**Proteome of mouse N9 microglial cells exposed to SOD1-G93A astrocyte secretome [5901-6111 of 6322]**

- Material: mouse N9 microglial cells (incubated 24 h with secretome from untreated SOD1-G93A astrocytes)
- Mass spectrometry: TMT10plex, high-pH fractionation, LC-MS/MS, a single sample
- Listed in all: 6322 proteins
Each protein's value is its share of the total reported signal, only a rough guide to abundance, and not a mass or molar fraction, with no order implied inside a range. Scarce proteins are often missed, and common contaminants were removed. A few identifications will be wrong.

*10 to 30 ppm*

| gene | protein |
| --- | --- |
| Acd | Adrenocortical dysplasia protein |
| Aff4 | AF4/FMR2 family member 4 |
| AGRN | Agrin |
| Als2cl | ALS2 C-terminal-like protein |
| Ankrd13c | Ankyrin repeat domain-containing protein 13C |
| Ap3m2 | AP-3 complex subunit mu-2 |
| Ap3s2 | AP-3 complex subunit sigma-2 |
| Apba3 | Amyloid-beta A4 precursor protein-binding family A member 3 |
| Arhgap32 | Rho GTPase-activating protein 32 |
| Arid4a | AT-rich interactive domain-containing protein 4A |
| ATAD2B | Protein Atad2b |
| ATG10 | Autophagy-related 10 (Yeast), isoform CRA_a |
| Bbs2 | BBSome complex member BBS2 |
| C2cd2 | C2 domain-containing protein 2 |
| CADPS | Calcium-dependent secretion activator 1 |
| CALCOCO1 | Calcium-binding and coiled-coil domain-containing protein 1 |
| Ccdc91 | Coiled-coil domain-containing protein 91 |
| CCM2 | Cerebral cavernous malformations protein 2 homolog |
| CCNA2 | Cyclin-A2 |
| CD200 | OX-2 membrane glycoprotein |
| Cdan1 | Codanin-1 |
| Cdk5rap1 | Mitochondrial tRNA methylthiotransferase CDK5RAP1 |
| Cenpq | Centromere protein Q |
| Cgrrf1 | Cell growth regulator with RING finger domain protein 1 |
| CLCN2 | Chloride channel protein |
| CPSF4 | Cleavage and polyadenylation specific factor 4 isoform 1 |
| Crybg3 | Beta/gamma crystallin domain-containing protein 3 |
| CTNND2 | Catenin delta-2 |
| Dnajc14 | DnaJ homolog subfamily C member 14 |
| Dnajc21 | DnaJ homolog subfamily C member 21 |
| DNAL4 | Dynein light chain 4, axonemal |
| ELMSAN1 | Protein Elmsan1 |
| EMSY | BRCA2-interacting transcriptional repressor EMSY |
| Enpp4 | Bis(5'-adenosyl)-triphosphatase enpp4 |
| Fam20c | Extracellular serine/threonine protein kinase FAM20C |
| Fam210b | Protein FAM210B, mitochondrial |
| Fez1 | Fasciculation and elongation protein zeta-1 |
| Flywch1 | FLYWCH-type zinc finger-containing protein 1 |
| Foxo3 | Forkhead box protein O3 |
| GRK5 | Protein-serine/threonine kinase |
| Hddc2 | 5'-deoxynucleotidase HDDC2 |
| HOMER1 | Homer protein homolog 1 |
| Hspa12b | Heat shock 70 kDa protein 12B |
| Ift25 | Intraflagellar transport protein 25 homolog |
| IGSF3 | Immunoglobulin superfamily member 3 |
| Itga2 | Integrin alpha-2 |
| Jagn1 | Protein jagunal homolog 1 |
| Jak2 | Tyrosine-protein kinase JAK2 |
| Kank4 | KN motif and ankyrin repeat domain-containing protein 4 |
| Kat5 | Histone acetyltransferase KAT5 |
| Kti12 | Protein KTI12 homolog |
| Lama2 | Laminin subunit alpha-2 |
| Ldhd | Probable D-lactate dehydrogenase, mitochondrial |
| LRP11 | Low-density lipoprotein receptor-related protein 11 |
| LSP1 | Lymphocyte-specific protein 1 |
| Mab21l2 | Protein mab-21-like 2 |
| MAPK7 | Mitogen-activated protein kinase |
| Megf8 | Multiple epidermal growth factor-like domains protein 8 |
| Mgst3 | Glutathione S-transferase 3, mitochondrial |
| MID1IP1 | Mid1 interacting protein 1 (Gastrulation specific G12-like (Zebrafish)), isoform CRA_b |
| MNDAL | Myeloid cell nuclear differentiation antigen-like protein |
| Mtfmt | Methionyl-tRNA formyltransferase, mitochondrial |
| Mtfp1 | Mitochondrial fission process protein 1 |
| MTFR1L | Mitochondrial fission regulator 1-like |
| Mvb12a | Multivesicular body subunit 12A |
| Mxra8 | Matrix remodeling-associated protein 8 |
| N4bp2l2 | NEDD4-binding protein 2-like 2 |
| Ncapg2 | Condensin-2 complex subunit G2 |
| Nmi | N-myc-interactor |
| P10404 | MLV-related proviral Env polyprotein |
| Paxip1 | PAX-interacting protein 1 |
| PKP4 | Plakophilin-4 |
| Plekhm3 | Pleckstrin homology domain-containing family M member 3 |
| Pomgnt2 | Protein O-linked-mannose beta-1,4-N-acetylglucosaminyltransferase 2 |
| Pomt1 | Protein O-mannosyl-transferase 1 |
| PPP1R9A | Protein Ppp1r9a |
| Psen1 | Presenilin-1 |
| Pts | 6-pyruvoyl tetrahydrobiopterin synthase |
| Q9D9H8 | Mitochondrial protein C2orf69 homolog |
| Rbl2 | Retinoblastoma-like protein 2 |
| RCBTB1 | RCC1 and BTB domain-containing protein 1 |
| Relb | Transcription factor RelB |
| RGS6 | Regulator of G-protein-signaling 6 |
| Rin3 | Ras and Rab interactor 3 |
| Rnf216 | E3 ubiquitin-protein ligase RNF216 |
| Ror1 | Inactive tyrosine-protein kinase transmembrane receptor ROR1 |
| Sema4c | Semaphorin-4C |
| SIDT2 | SID1 transmembrane family member 2 |
| Sipa1l3 | Signal-induced proliferation-associated 1-like protein 3 |
| Slc14a1 | Urea transporter 1 |
| Slc6a15 | Sodium-dependent neutral amino acid transporter B(0)AT2 |
| Slc8a2 | Sodium/calcium exchanger 2 |
| Smg5 | Nonsense-mediated mRNA decay factor SMG5 |
| Snrpe | Small nuclear ribonucleoprotein E |
| Sugct | Succinyl-CoA:glutarate CoA-transferase |
| Syde1 | Rho GTPase-activating protein SYDE1 |
| SYNPO | Synaptopodin |
| Tbc1d25 | TBC1 domain family member 25 |
| TBC1D4 | TBC1 domain family member 4 |
| Tlcd4 | TLC domain-containing protein 4 |
| TMEM176A | Transmembrane protein 176A |
| TNRC6A | Trinucleotide repeat-containing gene 6A protein |
| Ttl | Tubulin--tyrosine ligase |
| Txlng | Gamma-taxilin |
| UBE2S | MCG20927, isoform CRA_b |
| UNC119 | Protein unc-119 homolog A |
| Vma22 | Vacuolar ATPase assembly protein VMA22 |
| WHSC1L1 | Histone-lysine N-methyltransferase NSD3 |
| Wnt5a | Protein Wnt-5a |
| Yipf5 | Protein YIPF5 |
| Znf654 | Zinc finger protein 654 |

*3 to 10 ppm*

| symbol | protein name |
| --- | --- |
| ABLIM2 | Actin-binding LIM protein 2 |
| ACE | Angiotensin-converting enzyme |
| Actbl2 | Beta-actin-like protein 2 |
| Ap5b1 | AP-5 complex subunit beta-1 |
| APLP2 | Amyloid-like protein 2 |
| Atf6 | Cyclic AMP-dependent transcription factor ATF-6 alpha |
| Borcs5 | Protein Borcs5 |
| Ccdc141 | Coiled-coil domain-containing protein 141 |
| Ccny | Cyclin-Y |
| Cd74 | H-2 class II histocompatibility antigen gamma chain |
| Cdc42bpg | Serine/threonine-protein kinase MRCK gamma |
| Col7a1 | Collagen alpha-1(VII) chain |
| CTNNA2 | Catenin alpha-2 |
| Dgkq | Diacylglycerol kinase theta |
| DNM3 | Dynamin-3 |
| DUS2 | Dihydrouridine synthase 2-like (SMM1, S. cerevisiae) |
| E2F5 | Transcription factor E2F5 |
| ETV4 | ETS translocation variant 4 |
| Fbxl17 | F-box/LRR-repeat protein 17 |
| Fgfr1op2 | FGFR1 oncogene partner 2 homolog |
| FKBP14 | Peptidyl-prolyl cis-trans isomerase |
| GALNT12 | Polypeptide N-acetylgalactosaminyltransferase |
| Gins4 | DNA replication complex GINS protein SLD5 |
| GM20441 | Protein Gm20441 |
| Grk6 | G protein-coupled receptor kinase 6 |
| GTF2H4 | General transcription factor IIH subunit 4 |
| Hap1 | Huntingtin-associated protein 1 |
| Hook2 | Protein Hook homolog 2 |
| IFT52 | Intraflagellar transport protein 52 homolog |
| IL18 | Interleukin-18 |
| INADL | InaD-like protein |
| Itgb3 | Integrin beta-3 |
| Jam2 | Junctional adhesion molecule B |
| Kalrn | Kalirin |
| KCTD5 | BTB/POZ domain-containing protein KCTD5 |
| Klhl9 | Kelch-like protein 9 |
| Lepr | Leptin receptor |
| Lgalsl | Galectin-related protein |
| LOXL3 | Lysyl oxidase homolog 3 |
| LRCH2 | Leucine-rich repeat and calponin homology domain-containing protein 2 |
| Manea | Glycoprotein endo-alpha-1,2-mannosidase |
| MAP2K6 | Dual-specificity mitogen-activated protein kinase kinase 6 |
| MAP3K5 | Mitogen-activated protein kinase kinase kinase 5 |
| Mapkapk3 | MAP kinase-activated protein kinase 3 |
| MAST4 | Microtubule-associated serine/threonine-protein kinase 4 |
| Mbd2 | Methyl-CpG-binding domain protein 2 |
| Mbtps1 | Membrane-bound transcription factor site-1 protease |
| Mfsd2a | Sodium-dependent lysophosphatidylcholine symporter 1 |
| Minpp1 | Multiple inositol polyphosphate phosphatase 1 |
| Mogat2 | 2-acylglycerol O-acyltransferase 2 |
| N4bp1 | NEDD4-binding protein 1 |
| Nat8f1 | Protein Nat8f1 |
| Natd1 | Protein NATD1 |
| NCOA2 | Nuclear receptor coactivator 2 |
| Ndst2 | Bifunctional heparan sulfate N-deacetylase/N-sulfotransferase 2 |
| Ngdn | Neuroguidin |
| Nnmt | Nicotinamide N-methyltransferase |
| Noct | Nocturnin |
| Nova1 | RNA-binding protein Nova-1 |
| Nrbp2 | Nuclear receptor-binding protein 2 |
| Pak3 | Serine/threonine-protein kinase PAK 3 |
| Pank2 | Pantothenate kinase 2, mitochondrial |
| Pcgf5 | Polycomb group RING finger protein 5 |
| Pde1b | Dual specificity calcium/calmodulin-dependent 3',5'-cyclic nucleotide phosphodiesterase 1B |
| Pex19 | Peroxisomal biogenesis factor 19 |
| Pgap4 | GPI-N-acetylgalactosamine transferase PGAP4 |
| Pm20d1 | N-fatty-acyl-amino acid synthase/hydrolase PM20D1 |
| PRDM2 | Protein Prdm2 |
| Prkaa2 | 5'-AMP-activated protein kinase catalytic subunit alpha-2 |
| PRKAB1 | 5'-AMP-activated protein kinase subunit beta-1 |
| PTPN14 | Tyrosine-protein phosphatase non-receptor type 14 |
| PTPN21 | Protein tyrosine phosphatase, non-receptor type 21, isoform CRA_a |
| Pvalb | Parvalbumin alpha |
| RAB27B | RAB27b, member RAS oncogene family, isoform CRA_a |
| RAPGEF6 | Protein Rapgef6 |
| Rilpl1 | RILP-like protein 1 |
| Rpgrip1l | Protein fantom |
| Rsph1 | Radial spoke head 1 homolog |
| Slco3a1 | Solute carrier organic anion transporter family member 3A1 |
| Srfbp1 | Serum response factor-binding protein 1 |
| STARD13 | StAR-related lipid transfer protein 13 |
| Sync | Syncoilin |
| SYT6 | Synaptotagmin-6 |
| Tcaf2 | TRPM8 channel-associated factor 2 |
| Tmem201 | Transmembrane protein 201 |
| Tmem223 | Transmembrane protein 223 |
| TNIP1 | TNFAIP3-interacting protein 1 |
| Tns2 | Tensin-2 |
| Tom1l2 | TOM1-like protein 2 |
| Tpcn1 | Two pore calcium channel protein 1 |
| Tpx2 | Targeting protein for Xklp2 |
| Tram2 | Translocating chain-associated membrane protein 2 |
| Tspan18 | Tetraspanin-18 |
| TXN2 | Thioredoxin, mitochondrial |
| TYW3 | tRNA wybutosine-synthesizing protein 3 homolog |
| Usp28 | Ubiquitin carboxyl-terminal hydrolase 28 |
| Ydjc | Carbohydrate deacetylase |
| Zer1 | Protein zer-1 homolog |
| Zfp428 | Zinc finger protein 428 |
| Znf511 | Zinc finger protein 511 |